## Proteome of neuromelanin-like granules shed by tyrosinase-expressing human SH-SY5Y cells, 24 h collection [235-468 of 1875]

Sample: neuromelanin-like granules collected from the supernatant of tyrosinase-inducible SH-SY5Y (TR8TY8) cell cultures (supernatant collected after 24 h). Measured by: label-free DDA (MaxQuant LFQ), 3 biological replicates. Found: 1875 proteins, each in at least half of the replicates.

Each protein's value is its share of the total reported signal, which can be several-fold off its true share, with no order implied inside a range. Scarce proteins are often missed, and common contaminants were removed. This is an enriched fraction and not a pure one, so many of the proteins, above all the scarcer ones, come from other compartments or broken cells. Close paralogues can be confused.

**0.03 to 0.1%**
• ACTL6A, Actin-like protein 6A — usual location: nucleus
• ACTR1A, Alpha-centractin — usual location: cytoplasm and cytoskeleton
• AGK, Acylglycerol kinase, mitochondrial — usual location: mitochondrion
• AHCY, Adenosylhomocysteinase — usual location: cytoplasm and melanosome
• ALDOC, Fructose-bisphosphate aldolase C
• ALYREF, THO complex subunit 4 — usual location: nucleus and cytoplasm
• ANXA6, Annexin A6 — usual location: cytoplasm and melanosome
• ANXA7, Annexin A7
• ARF3/ARF1, ADP-ribosylation factor 3 — usual location: Golgi and cytoplasm
• ARF4, ADP-ribosylation factor 4 — usual location: Golgi and membrane
• ATP1B3, Sodium/potassium-transporting ATPase subunit beta-3 — usual location: apical cell membrane and basolateral cell membrane
• ATP5ME, ATP synthase F(0) complex subunit e, mitochondrial — usual location: mitochondrion
• ATP5MF, ATP synthase F(0) complex subunit f, mitochondrial — usual location: mitochondrion
• ATP5MG, ATP synthase F(0) complex subunit g, mitochondrial — usual location: mitochondrion
• ATP5MK, ATP synthase F(0) complex subunit k, mitochondrial — usual location: mitochondrion
• ATP6V0D1, V-type proton ATPase subunit d 1 — usual location: membrane and lysosome
• ATP6V1A, V-type proton ATPase catalytic subunit A — usual location: cytoplasm and cytosol
• ATP6V1B2, V-type proton ATPase subunit B, brain isoform — usual location: apical cell membrane and melanosome
• ATP6V1E1, V-type proton ATPase subunit E 1 — usual location: apical cell membrane and cytoplasmic vesicle
• BANF1, Barrier-to-autointegration factor — usual location: nucleus and chromosome
• BAZ1B, Tyrosine-protein kinase BAZ1B — usual location: nucleus
• CACYBP, Calcyclin-binding protein — usual location: nucleus and cytoplasm
• CAPZA1, F-actin-capping protein subunit alpha-1 — usual location: cytoplasm and cytoskeleton
• CCDC47, PAT complex subunit CCDC47 — usual location: endoplasmic reticulum and rough endoplasmic reticulum membrane
• CCT5, T-complex protein 1 subunit epsilon — usual location: cytoplasm and cytoskeleton
• CD276, CD276 antigen — usual location: membrane
• CDK1, Cyclin-dependent kinase 1 — usual location: nucleus and cytoplasm
• CERS2, Ceramide synthase 2 — usual location: endoplasmic reticulum
• CHCHD3, MICOS complex subunit MIC19 — usual location: mitochondrion and cytoplasm
• CISD2, CDGSH iron-sulfur domain-containing protein 2 — usual location: endoplasmic reticulum and mitochondrion
• CKB, Creatine kinase B-type — usual location: cytoplasm and cytosol
• CNPY2, Canopy FGF signaling regulator 2
• CNPY3, Protein canopy homolog 3 — usual location: endoplasmic reticulum
• COX5B, Cytochrome c oxidase subunit 5B, mitochondrial — usual location: mitochondrion
• CSNK2A1/CSNK2A3, Casein kinase II subunit alpha — usual location: nucleus
• CSNK2B, Casein kinase II subunit beta — usual location: nucleus
• CYB5R3, NADH-cytochrome b5 reductase 3 — usual location: endoplasmic reticulum and mitochondrion
• CYC1, Cytochrome c1, heme protein, mitochondrial — usual location: mitochondrion
• DARS1, Aspartate--tRNA ligase, cytoplasmic — usual location: cytoplasm and cytosol
• DDX21, Nucleolar RNA helicase 2 — usual location: nucleus and nucleolus
• DDX39B, Spliceosome RNA helicase DDX39B — usual location: nucleus and cytoplasm
• DERL1, Derlin-1 — usual location: endoplasmic reticulum
• DHCR7, 7-dehydrocholesterol reductase — usual location: endoplasmic reticulum
• DHFR, Dihydrofolate reductase — usual location: mitochondrion and cytoplasm
• DLAT, Dihydrolipoyllysine-residue acetyltransferase component of pyruvate dehydrogenase complex, mitochondrial — usual location: mitochondrion
• DLD, Dihydrolipoyl dehydrogenase, mitochondrial — usual location: mitochondrion and nucleus
• DNAJA1, DnaJ homolog subfamily A member 1 — usual location: membrane and cytoplasm
• DPYSL2, Dihydropyrimidinase-related protein 2 — usual location: cytoplasm and cytosol
• DYNC1H1, Cytoplasmic dynein 1 heavy chain 1 — usual location: cytoplasm and cytoskeleton
• EBP, 3-beta-hydroxysteroid-Delta(8),Delta(7)-isomerase — usual location: endoplasmic reticulum and nucleus
• ECH1, Delta(3,5)-Delta(2,4)-dienoyl-CoA isomerase, mitochondrial — usual location: mitochondrion and peroxisome
• EEF1G, Elongation factor 1-gamma
• EEF2, Elongation factor 2 — usual location: cytoplasm and nucleus
• EIF3B, Eukaryotic translation initiation factor 3 subunit B — usual location: cytoplasm and stress granule
• EIF3F, Eukaryotic translation initiation factor 3 subunit F — usual location: cytoplasm
• EIF3I, Eukaryotic translation initiation factor 3 subunit I — usual location: cytoplasm
• EIF4A3, Eukaryotic initiation factor 4A-III — usual location: nucleus and cytoplasm
• EIF5A, Eukaryotic translation initiation factor 5A-1 — usual location: cytoplasm and nucleus
• EMC1, ER membrane protein complex subunit 1
• ERGIC1, Endoplasmic reticulum-Golgi intermediate compartment protein 1 — usual location: endoplasmic reticulum and Golgi
• ERLIN1, Erlin-1 — usual location: endoplasmic reticulum
• ERP44, Endoplasmic reticulum resident protein 44 — usual location: endoplasmic reticulum
• FBL, rRNA 2'-O-methyltransferase fibrillarin — usual location: nucleus and nucleolus
• FEN1, Flap endonuclease 1 — usual location: nucleus and nucleolus
• FH, Fumarate hydratase, mitochondrial — usual location: mitochondrion and cytoplasm
• FKBP2, Peptidyl-prolyl cis-trans isomerase FKBP2 — usual location: endoplasmic reticulum
• FLOT1, Flotillin-1 — usual location: cell membrane and endosome
• FUS, RNA-binding protein FUS — usual location: nucleus
• GDF15, Growth/differentiation factor 15 — usual location: secreted
• GLUD1/GLUD2, Glutamate dehydrogenase 1, mitochondrial — usual location: mitochondrion and endoplasmic reticulum
• GNAI3, Guanine nucleotide-binding protein G(i) subunit alpha-3 — usual location: cytoplasm and cell membrane
• GNB1/GNB2, Guanine nucleotide-binding protein G(I)/G(S)/G(T) subunit beta-1
• GOT2, Aspartate aminotransferase, mitochondrial — usual location: mitochondrion and cell membrane
• GSN, Gelsolin — usual location: cytoplasm and cytoskeleton
• HDAC2, Histone deacetylase 2 — usual location: nucleus and cytoplasm
• HK1, Hexokinase-1 — usual location: mitochondrion and cytoplasm
• HM13, Signal peptide peptidase — usual location: endoplasmic reticulum and membrane
• HMGB1, High mobility group protein B1 — usual location: nucleus and chromosome
• HNRNPAB, Heterogeneous nuclear ribonucleoprotein A/B — usual location: nucleus and cytoplasm
• HNRNPDL, Heterogeneous nuclear ribonucleoprotein D-like — usual location: nucleus and cytoplasm
• HNRNPF, Heterogeneous nuclear ribonucleoprotein F — usual location: nucleus and nucleoplasm
• HNRNPL, Heterogeneous nuclear ribonucleoprotein L — usual location: nucleus and nucleoplasm
• HNRNPR, Heterogeneous nuclear ribonucleoprotein R — usual location: nucleus and microsome
• HSD17B11, Estradiol 17-beta-dehydrogenase 11 — usual location: endoplasmic reticulum and lipid droplet
• HSD17B12, Very-long-chain 3-oxoacyl-CoA reductase — usual location: endoplasmic reticulum
• ILF2, Interleukin enhancer-binding factor 2 — usual location: nucleus and nucleolus
• IMPDH2, Inosine-5'-monophosphate dehydrogenase 2 — usual location: cytoplasm and nucleus
• KHDRBS1, KH domain-containing, RNA-binding, signal transduction-associated protein 1 — usual location: nucleus and cytoplasm
• KPNB1, Importin subunit beta-1 — usual location: cytoplasm and nucleus
• LMNA, Prelamin-A/C — usual location: nucleus and nucleoplasm
• LMNB2, Lamin-B2 — usual location: nucleus
• LNPK, Endoplasmic reticulum junction formation protein lunapark — usual location: endoplasmic reticulum
• MANF, Mesencephalic astrocyte-derived neurotrophic factor — usual location: secreted and endoplasmic reticulum
• MCM3, DNA replication licensing factor MCM3 — usual location: nucleus and chromosome
• MESD, LRP chaperone MESD — usual location: endoplasmic reticulum
• MOGS, Mannosyl-oligosaccharide glucosidase — usual location: endoplasmic reticulum
• MRPS27, Small ribosomal subunit protein mS27 — usual location: cytoplasm and mitochondrion
• MSMO1, Methylsterol monooxygenase 1 — usual location: endoplasmic reticulum
• MYH9, Myosin-9 — usual location: cytoplasm and cytoskeleton
• MYL12B/MYL12A/MYL9, Myosin regulatory light chain 12B
• MYL6, Myosin light polypeptide 6
• NACA, Nascent polypeptide-associated complex subunit alpha, muscle-specific form — usual location: cytoplasm and nucleus
• NAP1L1, Nucleosome assembly protein 1-like 1 — usual location: nucleus and melanosome
• NCSTN, Nicastrin — usual location: membrane and cytoplasmic vesicle membrane
• NDUFS2, NADH dehydrogenase [ubiquinone] iron-sulfur protein 2, mitochondrial — usual location: mitochondrion
• NDUFS3, NADH dehydrogenase [ubiquinone] iron-sulfur protein 3, mitochondrial — usual location: mitochondrion
• NOMO2/NOMO3, BOS complex subunit NOMO2 — usual location: endoplasmic reticulum
• NOP56, Nucleolar protein 56 — usual location: nucleus and nucleolus
• NOP58, Nucleolar protein 58 — usual location: nucleus and nucleolus
• NUCB1, Nucleobindin-1 — usual location: Golgi and cytoplasm
• NUDT21, Cleavage and polyadenylation specificity factor subunit 5 — usual location: nucleus and cytoplasm
• NUP210, Nuclear pore membrane glycoprotein 210 — usual location: nucleus and nuclear pore complex
• NUP93, Nuclear pore complex protein Nup93 — usual location: nucleus and nuclear pore complex
• OCIAD1, OCIA domain-containing protein 1 — usual location: endosome
• P4HA2, Prolyl 4-hydroxylase subunit alpha-2 — usual location: endoplasmic reticulum
• PAICS, Bifunctional phosphoribosylaminoimidazole carboxylase/phosphoribosylaminoimidazole succinocarboxamide synthetase
• PARP1, Poly [ADP-ribose] polymerase 1 — usual location: chromosome and nucleus
• PCBP2, Poly(rC)-binding protein 2 — usual location: nucleus and cytoplasm
• PCNA, Proliferating cell nuclear antigen — usual location: nucleus
• PCYOX1, Prenylcysteine oxidase 1 — usual location: lysosome
• PDCD6, Programmed cell death protein 6 — usual location: endoplasmic reticulum and cytoplasmic vesicle
• PFN1, Profilin-1 — usual location: cytoplasm and cytoskeleton
• PGRMC1, Membrane-associated progesterone receptor component 1 — usual location: microsome membrane and smooth endoplasmic reticulum membrane
• PGRMC2, Membrane-associated progesterone receptor component 2 — usual location: membrane and nucleus
• PHGDH, D-3-phosphoglycerate dehydrogenase
• PLOD1, Procollagen-lysine,2-oxoglutarate 5-dioxygenase 1 — usual location: rough endoplasmic reticulum membrane
• PPP2CA/PPP2CB, Serine/threonine-protein phosphatase 2A catalytic subunit alpha isoform — usual location: cytoplasm and nucleus
• PPP2R1A, Serine/threonine-protein phosphatase 2A 65 kDa regulatory subunit A alpha isoform — usual location: cytoplasm and nucleus
• PRAF2, PRA1 family protein 2 — usual location: endosome membrane
• PRDX2, Peroxiredoxin-2 — usual location: cytoplasm
• PRDX3, Thioredoxin-dependent peroxide reductase, mitochondrial — usual location: mitochondrion and cytoplasm
• PRDX6, Peroxiredoxin-6 — usual location: cytoplasm and lysosome
• PRKDC, DNA-dependent protein kinase catalytic subunit — usual location: nucleus and nucleolus
• PRMT1, Protein arginine N-methyltransferase 1 — usual location: nucleus and nucleoplasm
• PRPF19, Pre-mRNA-processing factor 19 — usual location: nucleus and nucleoplasm
• PRPF8, Pre-mRNA-processing-splicing factor 8 — usual location: nucleus
• PRXL2A, Peroxiredoxin-like 2A — usual location: cytoplasm and secreted
• PSMC4, 26S proteasome regulatory subunit 6B — usual location: cytoplasm and nucleus
• PSMD1, 26S proteasome non-ATPase regulatory subunit 1
• PSMD11, 26S proteasome non-ATPase regulatory subunit 11 — usual location: nucleus and cytoplasm
• PSMD13, 26S proteasome non-ATPase regulatory subunit 13
• PSMD2, 26S proteasome non-ATPase regulatory subunit 2
• PSMD6, 26S proteasome non-ATPase regulatory subunit 6
• PSMD8, 26S proteasome non-ATPase regulatory subunit 8
• PTBP1, Polypyrimidine tract-binding protein 1 — usual location: nucleus
• PYCR1, Pyrroline-5-carboxylate reductase 1, mitochondrial — usual location: mitochondrion
• RAB10, Ras-related protein Rab-10 — usual location: cytoplasmic vesicle membrane and Golgi
• RAB14, Ras-related protein Rab-14 — usual location: recycling endosome and early endosome membrane
• RAB1A, Ras-related protein Rab-1A — usual location: Golgi and endoplasmic reticulum
• RAB2A, Ras-related protein Rab-2A — usual location: endoplasmic reticulum and melanosome
• RAB5C, Ras-related protein Rab-5C — usual location: cell membrane and early endosome membrane
• RALY, RNA-binding protein Raly — usual location: nucleus
• RANBP1, Ran-specific GTPase-activating protein
• RBM8A, RNA-binding protein 8A — usual location: nucleus and cytoplasm
• RCN1, Reticulocalbin-1 — usual location: endoplasmic reticulum
• RHEB, GTP-binding protein Rheb — usual location: endomembrane system and lysosome
• RNPS1, RNA-binding protein with serine-rich domain 1 — usual location: nucleus and cytoplasm
• RPL10A, Large ribosomal subunit protein uL1 — usual location: cytoplasm
• RPL15, Large ribosomal subunit protein eL15 — usual location: cytoplasm
• RPL34, Large ribosomal subunit protein eL34 — usual location: cytoplasm and cytosol
• RPL35, Large ribosomal subunit protein uL29 — usual location: cytoplasm
• RPL35A, Large ribosomal subunit protein eL33 — usual location: cytoplasm
• RPL5, Large ribosomal subunit protein uL18 — usual location: cytoplasm and nucleus
• RPL8, Large ribosomal subunit protein uL2 — usual location: cytoplasm
• RPL9, Large ribosomal subunit protein uL6 — usual location: cytoplasm
• RPS10/RPS10P5, Small ribosomal subunit protein eS10 — usual location: cytoplasm and nucleus
• RPS15A, Small ribosomal subunit protein uS8 — usual location: cytoplasm and nucleus
• RPS16, Small ribosomal subunit protein uS9 — usual location: cytoplasm and nucleus
• RPS17, Small ribosomal subunit protein eS17 — usual location: cytoplasm and nucleus
• RPS19, Small ribosomal subunit protein eS19 — usual location: cytoplasm and nucleus
• RPS23, Small ribosomal subunit protein uS12 — usual location: cytoplasm and cytosol
• RPS25, Small ribosomal subunit protein eS25 — usual location: cytoplasm
• RPS26/RPS26P11, Small ribosomal subunit protein eS26 — usual location: cytoplasm and cytosol
• RPS4X/RPS4Y1, Small ribosomal subunit protein eS4, X isoform — usual location: cytoplasm and nucleus
• SAR1A, Small COPII coat GTPase SAR1A — usual location: endoplasmic reticulum and Golgi
• SCAMP1, Secretory carrier-associated membrane protein 1 — usual location: Golgi and recycling endosome membrane
• SCAMP3, Secretory carrier-associated membrane protein 3 — usual location: membrane
• SCARB2, Lysosome membrane protein 2 — usual location: lysosome
• SCCPDH, Saccharopine dehydrogenase-like oxidoreductase
• SEC11A, Signal peptidase complex catalytic subunit SEC11A — usual location: endoplasmic reticulum
• SEC22B, Vesicle-trafficking protein SEC22b — usual location: endoplasmic reticulum and Golgi
• SEPTIN2, Septin-2 — usual location: cytoplasm and cytoskeleton
• SET/SETSIP, Protein SET — usual location: cytoplasm and cytosol
• SHMT2, Serine hydroxymethyltransferase, mitochondrial — usual location: mitochondrion and cytoplasm
• SLC16A1, Monocarboxylate transporter 1 — usual location: cell membrane and basolateral cell membrane
• SLC25A1, Tricarboxylate transport protein, mitochondrial — usual location: mitochondrion
• SLC25A24, Mitochondrial adenyl nucleotide antiporter SLC25A24 — usual location: mitochondrion
• SLC25A4, ADP/ATP translocase 1 — usual location: mitochondrion and membrane
• SLC2A1, Solute carrier family 2, facilitated glucose transporter member 1 — usual location: cell membrane and melanosome
• SNRPB/SNRPN, Small nuclear ribonucleoprotein-associated proteins B and B' — usual location: cytoplasm and cytosol
• SNRPD3, Small nuclear ribonucleoprotein Sm D3 — usual location: cytoplasm and cytosol
• SPCS2, Signal peptidase complex subunit 2 — usual location: endoplasmic reticulum
• SPCS3, Signal peptidase complex subunit 3 — usual location: endoplasmic reticulum
• SRP14, Signal recognition particle 14 kDa protein — usual location: cytoplasm
• SRSF10, Serine/arginine-rich splicing factor 10 — usual location: nucleus and cytoplasm
• SRSF2/SRSF8, Serine/arginine-rich splicing factor 2 — usual location: nucleus and nucleoplasm
• SRSF5, Serine/arginine-rich splicing factor 5 — usual location: nucleus
• SRSF9, Serine/arginine-rich splicing factor 9 — usual location: nucleus
• SSR1, Translocon-associated protein subunit alpha — usual location: endoplasmic reticulum
• SSRP1, FACT complex subunit SSRP1 — usual location: nucleus and nucleolus
• STT3A, Dolichyl-diphosphooligosaccharide--protein glycosyltransferase subunit STT3A — usual location: endoplasmic reticulum
• STT3B, Dolichyl-diphosphooligosaccharide--protein glycosyltransferase subunit STT3B — usual location: endoplasmic reticulum
• SUPT16H, FACT complex subunit SPT16 — usual location: nucleus and chromosome
• SURF4, Surfeit locus protein 4 — usual location: endoplasmic reticulum and Golgi
• SYNCRIP, Heterogeneous nuclear ribonucleoprotein Q — usual location: cytoplasm and microsome
• TECR, Very-long-chain enoyl-CoA reductase — usual location: endoplasmic reticulum
• TMED2, Transmembrane emp24 domain-containing protein 2 — usual location: cytoplasmic vesicle membrane and cytoplasmic vesicle
• TMED4, Transmembrane emp24 domain-containing protein 4 — usual location: endoplasmic reticulum
• TMEM165, Putative divalent cation/proton antiporter TMEM165 — usual location: Golgi
• TMEM205, Transmembrane protein 205 — usual location: membrane
• TMEM33, Transmembrane protein 33 — usual location: endoplasmic reticulum and melanosome
• TMX1, Thioredoxin-related transmembrane protein 1 — usual location: endoplasmic reticulum and mitochondrion
• TMX3, Protein disulfide-isomerase TMX3 — usual location: endoplasmic reticulum
• TOMM40, Mitochondrial import receptor subunit TOM40 homolog — usual location: mitochondrion
• TOP1, DNA topoisomerase 1 — usual location: nucleus and nucleolus
• TOR1AIP1, Torsin-1A-interacting protein 1 — usual location: nucleus
• TPI1, Triosephosphate isomerase — usual location: cytoplasm
• TPM3, Tropomyosin 3
• TRIM28, Transcription intermediary factor 1-beta — usual location: nucleus
• TUBB2B, Tubulin beta-2B chain — usual location: cytoplasm and cytoskeleton
• TUFM, Elongation factor Tu, mitochondrial — usual location: mitochondrion
• TXNDC5, Thioredoxin domain-containing protein 5 — usual location: endoplasmic reticulum
• UBQLN4, Ubiquilin-4 — usual location: nucleus and cytoplasm
• UCHL1, Ubiquitin carboxyl-terminal hydrolase isozyme L1 — usual location: cytoplasm and endoplasmic reticulum
• UGGT1, UDP-glucose:glycoprotein glucosyltransferase 1 — usual location: endoplasmic reticulum
• UQCRC2, Cytochrome b-c1 complex subunit 2, mitochondrial — usual location: mitochondrion
• UQCRFS1/UQCRFS1P1, Cytochrome b-c1 complex subunit Rieske, mitochondrial — usual location: mitochondrion
• VAPA, Vesicle-associated membrane protein-associated protein A — usual location: endoplasmic reticulum and cell membrane
• VAPB, Vesicle-associated membrane protein-associated protein B/C — usual location: endoplasmic reticulum
• VCP, Transitional endoplasmic reticulum ATPase — usual location: cytoplasm and cytosol
• XRCC5, X-ray repair cross-complementing protein 5 — usual location: nucleus and nucleolus
• XRCC6, X-ray repair cross-complementing protein 6 — usual location: nucleus and chromosome
• YWHAQ, 14-3-3 protein theta — usual location: cytoplasm
• ZMPSTE24, CAAX prenyl protease 1 homolog — usual location: endoplasmic reticulum and nucleus